== Mus musculus Znf768 – Zinc finger protein 768 ==

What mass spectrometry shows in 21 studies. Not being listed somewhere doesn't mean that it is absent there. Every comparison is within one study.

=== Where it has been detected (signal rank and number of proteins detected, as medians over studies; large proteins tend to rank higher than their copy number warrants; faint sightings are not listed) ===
kidney glomerulus: rank 2700 of 8800 (1 study)
somites: rank 4200 of 7800 (1 study)
microglia: rank 4000 of 7000 (3 studies, 3700 to 6400)
neural progenitor cells: rank 4200 of 6300 (1 study)
retina: rank 4100 of 6100 (3 studies, 1800 to 4200)
cardiac outflow tract: rank 4300 of 6200 (1 study)
round spermatids: rank 4700 of 7000 (1 study)
anterior presomitic mesoderm: rank 5000 of 7500 (1 study)
posterior presomitic mesoderm: rank 5000 of 7400 (1 study)
IMG microglial cells: rank 5200 of 8100 (1 study)
embryonic fibroblasts: rank 5600 of 8800 (1 study)

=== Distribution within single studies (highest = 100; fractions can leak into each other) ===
microglia 100, BV-2 cells 3

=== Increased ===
Myc knockout vs control, in splenic follicular B cells from mice, sorted and activated in culture with anti-IgM and IL-4 for 24 h: 1.8x (n=3)
IgE and IL-4 vs untreated, in cultured primary mouse mast cells: 1.5x (n=4)
round spermatids vs late diplotene spermatocytes, in sorted male germ cells from mouse testis: 3.7x (n=3)
zygotene vs leptotene spermatocytes, in sorted male germ cells from mouse testis: 1.6x (n=3)

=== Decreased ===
Alpk3 W1538X mutant (control AAV9) vs wild type, in hearts of adult C57BL/6J mice: 2.2x (n=5)
IgE, IL-4 and IL-33 vs untreated, in cultured primary mouse mast cells: 1.6x (n=4)
Pkp2 conditional knockout vs control, in right ventricle of mice: 2.2x (n=5)

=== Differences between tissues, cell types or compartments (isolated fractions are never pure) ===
nucleus vs whole cell input, in mouse neural stem cells: 1.7x higher (n=4)

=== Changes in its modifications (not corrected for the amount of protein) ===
S100 phosphorylation (Q8R0T2): HBSS starvation (1 h) vs fed DMEM, in ULK1-re-expressing cells, in ULK1/ULK2 double knockout mouse embryonic fibroblasts: 1.8x lower (n=5)
S110 phosphorylation (Q8R0T2): chronic insulin vs untreated, both insulin-stimulated, in mouse 3T3-L1 adipocytes differentiated in culture: 2.6x higher (n=4)
S119 phosphorylation (Q8R0T2): dexamethasone vs untreated, both insulin-stimulated, in mouse 3T3-L1 adipocytes differentiated in culture: 2.9x higher (n=4)
S135 and/or S142 phosphorylation (Q8R0T2): JAK2 V617F vs wild-type JAK2, both untreated, in mouse Ba/F3 pro-B cells expressing JAK2: 1.6x lower (n=4)
S135 and/or S142 phosphorylation (Q8R0T2): ruxolitinib and EPO vs EPO alone, wild-type JAK2, in mouse Ba/F3 pro-B cells expressing JAK2: 1.5x higher (n=4)
S149 phosphorylation (Q8R0T2): dexamethasone vs untreated, both insulin-stimulated, in mouse 3T3-L1 adipocytes differentiated in culture: 1.6x higher (n=4)
S191 phosphorylation (Q8R0T2): dexamethasone vs untreated, both insulin-stimulated, in mouse 3T3-L1 adipocytes differentiated in culture: 1.5x higher (n=4)
S210 phosphorylation (Q8R0T2): insulin (100 nM, 10 min) vs no insulin, in dexamethasone-treated cells, in mouse 3T3-L1 adipocytes differentiated in culture: 1.5x higher (n=4)
S36 phosphorylation (Q8R0T2): JAK2 V617F vs wild-type JAK2, both untreated, in mouse Ba/F3 pro-B cells expressing JAK2: 3x higher (n=4)
S36 phosphorylation (Q8R0T2): EPO vs untreated, wild-type JAK2, in mouse Ba/F3 pro-B cells expressing JAK2: 2.4x higher (n=4)
S36 phosphorylation (Q8R0T2): HBSS starvation (1 h) vs fed DMEM, in ULK1-re-expressing cells, in ULK1/ULK2 double knockout mouse embryonic fibroblasts: 1.5x lower (n=5)
S86 phosphorylation (Q8R0T2): dexamethasone vs untreated, both insulin-stimulated, in mouse 3T3-L1 adipocytes differentiated in culture: 1.5x higher (n=4)
S86 phosphorylation (Q8R0T2): JAK2 V617F vs wild-type JAK2, both untreated, in mouse Ba/F3 pro-B cells expressing JAK2: quantified only in WT untreated (n=4)
S93 and/or S100 phosphorylation (Q8R0T2): ruxolitinib and EPO vs EPO alone, wild-type JAK2, in mouse Ba/F3 pro-B cells expressing JAK2: 1.7x higher (n=4)